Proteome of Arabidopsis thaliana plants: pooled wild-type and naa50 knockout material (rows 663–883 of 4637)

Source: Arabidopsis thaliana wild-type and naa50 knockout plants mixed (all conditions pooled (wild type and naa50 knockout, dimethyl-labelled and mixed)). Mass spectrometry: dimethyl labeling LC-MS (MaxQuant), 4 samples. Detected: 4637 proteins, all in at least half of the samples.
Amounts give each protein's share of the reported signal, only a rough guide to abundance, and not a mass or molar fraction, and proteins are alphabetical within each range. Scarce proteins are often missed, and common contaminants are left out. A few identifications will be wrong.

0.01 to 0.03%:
{"symbol": "AAE15", "protein": "Long-chain-fatty-acid--[acyl-carrier-protein] ligase AEE15, chloroplastic"}
{"symbol": "ABCB28", "protein": "ABC transporter B family member 28"}
{"symbol": "ACA4", "protein": "Calcium-transporting ATPase 4, plasma membrane-type"}
{"symbol": "ACLA-3", "protein": "ATP-citrate synthase alpha chain protein 3"}
{"symbol": "ACR11", "protein": "ACT domain-containing protein ACR11"}
{"symbol": "ACX1", "protein": "Peroxisomal acyl-coenzyme A oxidase 1"}
{"symbol": "AIR12", "protein": "Auxin-induced in root cultures protein 12"}
{"symbol": "AKR2A", "protein": "Ankyrin repeat domain-containing protein 2A"}
{"symbol": "ALDH12A1", "protein": "Delta-1-pyrroline-5-carboxylate dehydrogenase 12A1, mitochondrial"}
{"symbol": "ALDH5F1", "protein": "Succinate-semialdehyde dehydrogenase, mitochondrial"}
{"symbol": "ALDH6B2", "protein": "Methylmalonate-semialdehyde dehydrogenase [acylating], mitochondrial"}
{"symbol": "ALDH7B4", "protein": "Aldehyde dehydrogenase family 7 member B4"}
{"symbol": "AMY3", "protein": "Alpha-amylase 3, chloroplastic"}
{"symbol": "ASE2", "protein": "Amidophosphoribosyltransferase 2, chloroplastic"}
{"symbol": "ASN2", "protein": "Asparagine synthetase [glutamine-hydrolyzing] 2"}
{"symbol": "AT1G04170", "protein": "eukaryotic translation initiation factor 2 gamma subunit"}
{"symbol": "At1g14345", "protein": "NAD(P)-linked oxidoreductase superfamily protein"}
{"symbol": "At1g14810", "protein": "Semialdehyde dehydrogenase family protein"}
{"symbol": "At1g18070", "protein": "T10F20.8 protein"}
{"symbol": "At1g23935", "protein": "Apoptosis inhibitory protein"}
{"symbol": "At1g30230", "protein": "Elongation factor 1-delta 1"}
{"symbol": "At1g33600", "protein": "Leucine-rich repeat (LRR) family protein"}
{"symbol": "AT1G45201.2", "protein": "ARABIDOPSIS THALIANA TRIACYLGLYCEROL LIPASE-LIKE 1,triacylglycerol lipase-like 1"}
{"symbol": "At1g51060/RAT5", "protein": "Probable histone H2A.1"}
{"symbol": "At1g52360", "protein": "Coatomer subunit beta'-2"}
{"symbol": "At1g54500", "protein": "At1g54500/F20D21_31"}
{"symbol": "AT1G56110", "protein": "homolog of nucleolar protein NOP56"}
{"symbol": "At1g57770", "protein": "FAD/NAD(P)-binding oxidoreductase family protein"}
{"symbol": "At2g20360", "protein": "NADH dehydrogenase [ubiquinone] 1 alpha subcomplex subunit 9, mitochondrial"}
{"symbol": "AT2G21385", "protein": "CONSERVED IN THE GREEN LINEAGE AND DIATOMS 11,biogenesis factors required for ATP synthase 3"}
{"symbol": "At2g21960", "protein": "Expressed protein"}
{"symbol": "At2g33210", "protein": "Chaperonin CPN60-like 1, mitochondrial"}
{"symbol": "At2g34040", "protein": "Apoptosis inhibitory protein 5 (API5)"}
{"symbol": "At2g35410", "protein": "Putative chloroplast RNA binding protein"}
{"symbol": "AT2G37970.1", "protein": "haem-binding protein 2"}
{"symbol": "At2g44640", "protein": "Expressed protein"}
{"symbol": "AT2S3", "protein": "2S seed storage protein 3"}
{"symbol": "At3g02200", "protein": "Eukaryotic translation initiation factor 3 subunit M"}
{"symbol": "At3g02880", "protein": "Probable inactive receptor kinase At3g02880"}
{"symbol": "At3g08030", "protein": "Uncharacterized protein At3g08030"}
{"symbol": "AT3G12915.1", "protein": ""}
{"symbol": "At3g13930", "protein": "Dihydrolipoyllysine-residue acetyltransferase component 2 of pyruvate dehydrogenase complex, mitochondrial"}
{"symbol": "At3g15360", "protein": "Thioredoxin M4, chloroplastic"}
{"symbol": "At3g17020", "protein": "AT3g17020/K14A17_14"}
{"symbol": "At3g20370", "protein": "TRAF-like family protein"}
{"symbol": "AT3G44100.1", "protein": ""}
{"symbol": "At3g59780", "protein": "Rhodanese/Cell cycle control phosphatase superfamily protein"}
{"symbol": "At3g61260", "protein": "Uncharacterized protein At3g61260"}
{"symbol": "At3g61870", "protein": "Plant/protein"}
{"symbol": "At4g02530", "protein": "Thylakoid lumenal 16.5 kDa protein, chloroplastic"}
{"symbol": "At4g13780", "protein": "Methionine--tRNA ligase, cytoplasmic"}
{"symbol": "At4g20830", "protein": "Berberine bridge enzyme-like 19"}
{"symbol": "At4g21580", "protein": "Enoyl reductase (ER) domain-containing protein"}
{"symbol": "At4g22490", "protein": "RCc3-like protein"}
{"symbol": "At4g22670", "protein": "FAM10 family protein At4g22670"}
{"symbol": "At4g23670", "protein": "Bet v I/Major latex protein domain-containing protein"}
{"symbol": "At4g25900", "protein": "glucose-6-phosphate 1-epimerase"}
{"symbol": "At4g36195", "protein": "Prolyl carboxypeptidase like protein"}
{"symbol": "AT4G38220", "protein": "aquaporin interactor"}
{"symbol": "AT5G03880.1", "protein": ""}
{"symbol": "At5g06290", "protein": "2-Cys peroxiredoxin BAS1-like, chloroplastic"}
{"symbol": "At5g08300", "protein": "Succinate--CoA ligase [ADP-forming] subunit alpha-1, mitochondrial"}
{"symbol": "At5g08530", "protein": "NADH dehydrogenase [ubiquinone] flavoprotein 1, mitochondrial"}
{"symbol": "At5g13980", "protein": "Probable alpha-mannosidase At5g13980"}
{"symbol": "At5g19510", "protein": "Elongation factor 1-beta 2"}
{"symbol": "AT5G19780.1", "protein": "tubulin alpha-5"}
{"symbol": "At5g24490", "protein": "30S ribosomal protein"}
{"symbol": "At5g26280", "protein": "AT5g26280/T19G15_130"}
{"symbol": "At5g26710", "protein": "Glutamate--tRNA ligase, cytoplasmic"}
{"symbol": "At5g35170", "protein": "Adenylate kinase 5, chloroplastic"}
{"symbol": "AT5G40450", "protein": "Regulator of bulb biogenesis1"}
{"symbol": "At5g51010", "protein": "Rubredoxin-like superfamily protein"}
{"symbol": "ATP4", "protein": "ATP synthase protein MI25"}
{"symbol": "atpI", "protein": "ATP synthase subunit a, chloroplastic"}
{"symbol": "AXS1", "protein": "UDP-D-apiose/UDP-D-xylose synthase 1"}
{"symbol": "BGAL6", "protein": "Beta-galactosidase 6"}
{"symbol": "BGLU22", "protein": "Beta-glucosidase 22"}
{"symbol": "BIG5", "protein": "Brefeldin A-inhibited guanine nucleotide-exchange protein 5"}
{"symbol": "CAD9", "protein": "Probable cinnamyl alcohol dehydrogenase 9"}
{"symbol": "CCH", "protein": "Copper transport protein CCH"}
{"symbol": "CCT5", "protein": "T-complex protein 1 subunit epsilon"}
{"symbol": "CDSP32", "protein": "Thioredoxin-like protein CDSP32, chloroplastic"}
{"symbol": "CHC1", "protein": "Clathrin heavy chain 1"}
{"symbol": "CHLD", "protein": "Magnesium-chelatase subunit ChlD, chloroplastic"}
{"symbol": "CHLH", "protein": "Magnesium-chelatase subunit ChlH, chloroplastic"}
{"symbol": "CIP1", "protein": "COP1-interactive protein 1"}
{"symbol": "CLPP3", "protein": "ATP-dependent Clp protease proteolytic subunit 3, chloroplastic"}
{"symbol": "CLPP6", "protein": "ATP-dependent Clp protease proteolytic subunit 6, chloroplastic"}
{"symbol": "CLPR1", "protein": "ATP-dependent Clp protease proteolytic subunit-related protein 1, chloroplastic"}
{"symbol": "COR47", "protein": "Dehydrin COR47"}
{"symbol": "CORI3", "protein": "Cystine lyase CORI3"}
{"symbol": "cox2arabC", "protein": ""}
{"symbol": "CPK3", "protein": "Calcium-dependent protein kinase 3"}
{"symbol": "CYP37", "protein": "Peptidyl-prolyl cis-trans isomerase CYP37, chloroplastic"}
{"symbol": "CYTB5-D", "protein": "Cytochrome B5 isoform D"}
{"symbol": "DEGP1", "protein": "Protease Do-like 1, chloroplastic"}
{"symbol": "DEK3", "protein": "DEK domain-containing chromatin-associated protein 3"}
{"symbol": "DOX1", "protein": "Alpha-dioxygenase 1"}
{"symbol": "E1 ALPHA", "protein": "Pyruvate dehydrogenase E1 component subunit alpha-1, mitochondrial"}
{"symbol": "EIF(ISO)4G1", "protein": "Eukaryotic translation initiation factor isoform 4G-1"}
{"symbol": "EMB1027", "protein": "Arginine--tRNA ligase, chloroplastic/mitochondrial"}
{"symbol": "FTSH1", "protein": "ATP-dependent zinc metalloprotease FTSH 1, chloroplastic"}
{"symbol": "G6PD1", "protein": "Glucose-6-phosphate 1-dehydrogenase 1, chloroplastic"}
{"symbol": "GASA14", "protein": "Gibberellin-regulated protein 14"}
{"symbol": "GDI1", "protein": "Guanosine nucleotide diphosphate dissociation inhibitor 1"}
{"symbol": "GDPDL4", "protein": "Glycerophosphodiester phosphodiesterase GDPDL4"}
{"symbol": "GLL22", "protein": "GDSL esterase/lipase 22"}
{"symbol": "GLN1-1", "protein": "Glutamine synthetase cytosolic isozyme 1-1"}
{"symbol": "GLN1-2", "protein": "Glutamine synthetase cytosolic isozyme 1-2"}
{"symbol": "GLP4", "protein": "Germin-like protein subfamily 2 member 1"}
{"symbol": "GRF8", "protein": "14-3-3-like protein G-BOX factor 14 kappa"}
{"symbol": "GSH1", "protein": "Glutamate--cysteine ligase, chloroplastic"}
{"symbol": "GSTL3", "protein": "Glutathione S-transferase L3"}
{"symbol": "GSTU17", "protein": "Glutathione S-transferase U17"}
{"symbol": "GWD3", "protein": "Phosphoglucan, water dikinase, chloroplastic"}
{"symbol": "HACL", "protein": "2-hydroxyacyl-CoA lyase"}
{"symbol": "HEMB1", "protein": "Delta-aminolevulinic acid dehydratase 1, chloroplastic"}
{"symbol": "HEME2", "protein": "Uroporphyrinogen decarboxylase 2, chloroplastic"}
{"symbol": "HEXO3", "protein": "Beta-hexosaminidase 3"}
{"symbol": "HISN4", "protein": "Imidazole glycerol phosphate synthase hisHF, chloroplastic"}
{"symbol": "HOL1", "protein": "Thiocyanate methyltransferase 1"}
{"symbol": "HSP70-10", "protein": "Heat shock 70 kDa protein 10, mitochondrial"}
{"symbol": "HSP90-3", "protein": "Heat shock protein 90-3"}
{"symbol": "IIL1", "protein": "3-isopropylmalate dehydratase large subunit, chloroplastic"}
{"symbol": "KIN2", "protein": "Stress-induced protein KIN2"}
{"symbol": "LHCB1.3", "protein": "Chlorophyll a-b binding protein 1, chloroplastic"}
{"symbol": "LIL3.1", "protein": "Light-harvesting complex-like protein 3 isotype 1, chloroplastic"}
{"symbol": "LKR/SDH", "protein": "Alpha-aminoadipic semialdehyde synthase"}
{"symbol": "LTP2", "protein": "Non-specific lipid-transfer protein 2"}
{"symbol": "MBD10", "protein": "Methyl-CpG-binding domain-containing protein 10"}
{"symbol": "MDAR2", "protein": "Monodehydroascorbate reductase 2"}
{"symbol": "MLP34", "protein": "MLP-like protein 34"}
{"symbol": "MPH1", "protein": "Protein MAINTENANCE OF PSII UNDER HIGH LIGHT 1"}
{"symbol": "MSD1", "protein": "Superoxide dismutase [Mn] 1, mitochondrial"}
{"symbol": "MTHFR2", "protein": "Methylenetetrahydrofolate reductase (NADH) 2"}
{"symbol": "NAA15", "protein": "N-terminal acetyltransferase A complex auxiliary subunit NAA15"}
{"symbol": "NAD7", "protein": "NADH dehydrogenase [ubiquinone] iron-sulfur protein 2"}
{"symbol": "NAD9", "protein": "NADH dehydrogenase [ubiquinone] iron-sulfur protein 3"}
{"symbol": "NAP1;1", "protein": "Nucleosome assembly protein 1;1"}
{"symbol": "NCL", "protein": "Sodium/calcium exchanger NCL"}
{"symbol": "NDPK3/NDK4", "protein": "Nucleoside diphosphate kinase III, chloroplastic/mitochondrial"}
{"symbol": "NTRC", "protein": "NADPH-dependent thioredoxin reductase 3"}
{"symbol": "NUCL1", "protein": "Nucleolin 1"}
{"symbol": "NUDT3", "protein": "Nudix hydrolase 3"}
{"symbol": "OMT1", "protein": "Flavone 3'-O-methyltransferase 1"}
{"symbol": "OST48", "protein": "Dolichyl-diphosphooligosaccharide--protein glycosyltransferase 48 kDa subunit"}
{"symbol": "OVA6", "protein": "Proline--tRNA ligase, chloroplastic/mitochondrial"}
{"symbol": "PAA2", "protein": "Proteasome subunit alpha type-6-B"}
{"symbol": "PAB2", "protein": "Polyadenylate-binding protein 2"}
{"symbol": "PAB8", "protein": "Polyadenylate-binding protein 8"}
{"symbol": "PAD2", "protein": "Proteasome subunit alpha type-7-B"}
{"symbol": "PAF1", "protein": "Proteasome subunit alpha type-1-A"}
{"symbol": "PAP26", "protein": "Bifunctional purple acid phosphatase 26"}
{"symbol": "PATL3", "protein": "Patellin-3"}
{"symbol": "PATL4", "protein": "Patellin-4"}
{"symbol": "PDIL1-2", "protein": "Protein disulfide isomerase-like 1-2"}
{"symbol": "PDIL1-4", "protein": "Protein disulfide isomerase-like 1-4"}
{"symbol": "PGD3", "protein": "6-phosphogluconate dehydrogenase, decarboxylating 3, chloroplastic"}
{"symbol": "PGM2", "protein": "Probable 2,3-bisphosphoglycerate-independent phosphoglycerate mutase 2"}
{"symbol": "PKP2", "protein": "Plastidial pyruvate kinase 2"}
{"symbol": "PLAT1", "protein": "PLAT domain-containing protein 1"}
{"symbol": "PMI1", "protein": "Protein PLASTID MOVEMENT IMPAIRED 1"}
{"symbol": "PNP1", "protein": "Polyribonucleotide nucleotidyltransferase 1, chloroplastic"}
{"symbol": "PNSL5", "protein": "Photosynthetic NDH subunit of lumenal location 5, chloroplastic"}
{"symbol": "PORC", "protein": "Protochlorophyllide reductase C, chloroplastic"}
{"symbol": "PPA6", "protein": "Soluble inorganic pyrophosphatase 6, chloroplastic"}
{"symbol": "PPDK", "protein": "Pyruvate, phosphate dikinase 1, chloroplastic"}
{"symbol": "PRXIIF", "protein": "Peroxiredoxin-2F, mitochondrial"}
{"symbol": "PYRB", "protein": "Aspartate carbamoyltransferase, chloroplastic"}
{"symbol": "RABB1C", "protein": "Ras-related protein RABB1c"}
{"symbol": "RABG3F", "protein": "Ras-related protein RABG3f"}
{"symbol": "RABH1B/RABH1E", "protein": "Ras-related protein RABH1b"}
{"symbol": "RANBP1A", "protein": "Ran-binding protein 1 homolog a"}
{"symbol": "RBG8", "protein": "Glycine-rich RNA-binding protein 8"}
{"symbol": "RD22", "protein": "BURP domain protein RD22"}
{"symbol": "REC1", "protein": "Protein REDUCED CHLOROPLAST COVERAGE 1"}
{"symbol": "REC2", "protein": "Protein REDUCED CHLOROPLAST COVERAGE 2"}
{"symbol": "RER4", "protein": "Protein RETICULATA-RELATED 4, chloroplastic"}
{"symbol": "RFS6", "protein": "Probable galactinol--sucrose galactosyltransferase 6"}
{"symbol": "RGGB", "protein": "RGG repeats nuclear RNA binding protein B"}
{"symbol": "RGP1", "protein": "UDP-arabinopyranose mutase 1"}
{"symbol": "RNJ", "protein": "Ribonuclease J"}
{"symbol": "RPL10AB", "protein": "Large ribosomal subunit protein uL1y"}
{"symbol": "RPL17", "protein": "Large ribosomal subunit protein bL17c"}
{"symbol": "RPL22B", "protein": "Large ribosomal subunit protein eL22z"}
{"symbol": "RPL27", "protein": "Large ribosomal subunit protein bL27c"}
{"symbol": "RPL28", "protein": "Large ribosomal subunit protein bL28c"}
{"symbol": "RPL28C", "protein": "Large ribosomal subunit protein eL28y"}
{"symbol": "rpl32", "protein": "Large ribosomal subunit protein bL32c"}
{"symbol": "RPL35AC/RPL35AA", "protein": "Large ribosomal subunit protein eL33y"}
{"symbol": "RPL38A", "protein": "Large ribosomal subunit protein eL38z/eL38y"}
{"symbol": "RPN2A", "protein": "26S proteasome non-ATPase regulatory subunit 1 homolog A"}
{"symbol": "RPN6", "protein": "26S proteasome non-ATPase regulatory subunit 11 homolog"}
{"symbol": "RPP2A", "protein": "Large ribosomal subunit protein P2z"}
{"symbol": "rps18", "protein": "Small ribosomal subunit protein bS18c"}
{"symbol": "RPS23B/RPS23A", "protein": "Small ribosomal subunit protein uS12y"}
{"symbol": "RPS26C", "protein": "Small ribosomal subunit protein eS26x"}
{"symbol": "SCPL35", "protein": "Serine carboxypeptidase-like 35"}
{"symbol": "SHM3", "protein": "Serine hydroxymethyltransferase 3, chloroplastic"}
{"symbol": "SOQ1", "protein": "Protein SUPPRESSOR OF QUENCHING 1, chloroplastic"}
{"symbol": "SVR3", "protein": "Putative elongation factor TypA-like SVR3, chloroplastic"}
{"symbol": "TIC214", "protein": "Protein TIC 214"}
{"symbol": "TIF3B1", "protein": "Eukaryotic translation initiation factor 3 subunit B"}
{"symbol": "TIF3C1", "protein": "Eukaryotic translation initiation factor 3 subunit C"}
{"symbol": "TIF3E1", "protein": "Eukaryotic translation initiation factor 3 subunit E"}
{"symbol": "TIF3I1", "protein": "Eukaryotic translation initiation factor 3 subunit I"}
{"symbol": "TPL", "protein": "Protein TOPLESS"}
{"symbol": "TPT", "protein": "Triose phosphate/phosphate translocator TPT, chloroplastic"}
{"symbol": "TSB1/TSB2", "protein": "Tryptophan synthase beta chain 1, chloroplastic"}
{"symbol": "TWN2", "protein": "Valine--tRNA ligase, mitochondrial 1"}
{"symbol": "UBP13", "protein": "Ubiquitin C-terminal hydrolase 13"}
{"symbol": "UGD2", "protein": "UDP-glucose 6-dehydrogenase 2"}
{"symbol": "UXS3", "protein": "UDP-glucuronic acid decarboxylase 3"}
{"symbol": "VAMP721", "protein": "Vesicle-associated membrane protein 721"}
{"symbol": "VDAC1", "protein": "Mitochondrial outer membrane protein porin 1"}
{"symbol": "VDAC2", "protein": "Mitochondrial outer membrane protein porin 2"}
{"symbol": "VDAC3", "protein": "Mitochondrial outer membrane protein porin 3"}
{"symbol": "VHA-d2", "protein": "V-type proton ATPase subunit d2"}
{"symbol": "VHA-G1", "protein": "V-type proton ATPase subunit G1"}
{"symbol": "WIN1", "protein": "Acetylornithine aminotransferase, chloroplastic/mitochondrial"}
{"symbol": "YMF19", "protein": "ATP synthase protein YMF19"}